**Gallus gallus MRPL12 – Uncharacterized protein [A0A1L1RTR9]**

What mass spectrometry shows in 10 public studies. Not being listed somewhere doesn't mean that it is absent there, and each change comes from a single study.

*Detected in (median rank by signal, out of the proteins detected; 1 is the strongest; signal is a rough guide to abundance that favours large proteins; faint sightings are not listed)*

- chondrogenic micromass culture; rank 700 of 5900 (1 study)
- DT40 cells; rank 710 of 5100 (2 studies, 320 to 1100)
- liver; rank 630 of 3300 (2 studies, 460 to 810)
- midbrain; rank 890 of 5800 (1 study)
- brain; rank 1100 of 6300 (1 study)
- embryonic fibroblasts; rank 970 of 2300 (1 study)
- bursa of Fabricius (Gallus gallus with Reticuloendotheliosis virus); rank 3500 of 5600 (1 study)

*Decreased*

- chondrogenic micromass cultures from chicken embryonic limb bud chondroprogenitor cells; day 15 vs day 1 of chondrogenic culture: 1.8x (n=3)
- chondrogenic micromass cultures from chicken embryonic limb bud chondroprogenitor cells; day 6 vs day 1 of chondrogenic culture: 1.8x (n=3)

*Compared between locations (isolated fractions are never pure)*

- Gallus gallus embryo cells; migrasomes (trypsin) vs cell body: 2.9x higher (n=2)